## Danio rerio steap4, STEAP family member 4

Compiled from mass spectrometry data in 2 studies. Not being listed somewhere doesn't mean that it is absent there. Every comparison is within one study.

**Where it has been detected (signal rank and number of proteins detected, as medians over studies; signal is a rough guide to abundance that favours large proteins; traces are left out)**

liver  rank 1000 of 5200 (1 study)
atrium  rank 2100 of 5300 (1 study)
ventricle  rank 2400 of 5000 (1 study)